Rattus norvegicus Rprd2 (Regulation of nuclear pre-mRNA domain containing 2) [A0A0G2JTD1]

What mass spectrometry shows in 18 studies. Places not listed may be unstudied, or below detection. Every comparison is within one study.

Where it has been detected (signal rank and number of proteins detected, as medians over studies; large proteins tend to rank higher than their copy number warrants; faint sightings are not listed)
R28 cells  rank 1100 of 4200 (1 study)
heart primordium  rank 2000 of 7200 (1 study)
primitive heart tube  rank 2400 of 7100 (1 study)
thymus  rank 1800 of 3800 (1 study)
INS-1 cells  rank 2200 of 5000 (1 study)
INS-1E cells  rank 3300 of 10000 (1 study)
spermatocytes  rank 2200 of 4300 (1 study)
PC12 cells  rank 2400 of 3600 (1 study)
spermatids  rank 2700 of 4200 (1 study)
astrocytes  rank 2500 of 3700 (1 study)
testis  rank 3200 of 5600 (1 study)
Sertoli cells  rank 3000 of 4400 (1 study)
neurointermediate lobe of pituitary  rank 4000 of 7000 (1 study)
cortical neurons  rank 3200 of 4700 (1 study)
cerebellum molecular layer  rank 3600 of 5100 (1 study)
cultured neuronal cells  rank 4100 of 6300 (1 study)
heart  rank 4400 of 6700 (1 study)
bone marrow mesenchymal stromal cells  rank 4900 of 7300 (1 study)

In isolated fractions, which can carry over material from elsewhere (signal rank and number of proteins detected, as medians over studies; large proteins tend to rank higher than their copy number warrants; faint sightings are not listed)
INS-1E cells, nucleus  rank 880 of 9300 (1 study)
INS-1E cells, membranes  rank 2800 of 9300 (1 study)

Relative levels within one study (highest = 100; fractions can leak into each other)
fractions of INS-1E cells: nucleus 100, membranes 13, whole 11, cytoplasm 2

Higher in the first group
3 days of differentiation vs undifferentiated myoblasts [membrane-enriched fraction of rat L6 myoblast cell line differentiated into myotubes]: 1.4× (n=3)
7-day myotubes vs undifferentiated myoblasts [membrane-enriched fraction of rat L6 myoblast cell line differentiated into myotubes]: 1.5× (n=3)

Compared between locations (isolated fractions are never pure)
cytoplasm vs total lysate [Rattus norvegicus INS-1E cells]: 8.1× lower (n=3)
nucleus vs total lysate [Rattus norvegicus INS-1E cells]: 8.2× higher (n=3)

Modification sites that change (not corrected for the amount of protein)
S374 phosphorylation (A0A0G2JTD1): myocardial hypertrophy and fibrosis model vs control [rat cardiac cells in an in vitro model of myocardial hypertrophy and fibrosis]: 1.6× lower (n=3)
S590 phosphorylation (A0A0G2JTD1): DNP vs untreated [differentiated rat L6 myotubes]: 8.7× lower (n=4)
S590 phosphorylation (A0A0G2JTD1): aripiprazole vs untreated [differentiated rat L6 myotubes]: 3.6× lower (n=4)
S590 phosphorylation (A0A0G2JTD1): AICAR and A-769662 vs untreated [differentiated rat L6 myotubes]: 2.2× lower (n=3)
S594 phosphorylation (A0A0G2JTD1): aripiprazole vs untreated [differentiated rat L6 myotubes]: 1.7× lower (n=4)
S615 phosphorylation (A0A0G2JTD1): hyperosmotic stress vs untreated [differentiated rat L6 myotubes]: 1.9× higher (n=3)
S929 phosphorylation (A0A0G2JTD1): hyperosmotic stress vs untreated [differentiated rat L6 myotubes]: 2× lower (n=3)
S931 phosphorylation (A0A0G2JTD1): hyperosmotic stress vs untreated [differentiated rat L6 myotubes]: 1.9× lower (n=3)
T358 phosphorylation (A0A0G2JTD1): myocardial hypertrophy and fibrosis model vs control [rat cardiac cells in an in vitro model of myocardial hypertrophy and fibrosis]: 1.9× lower (n=3)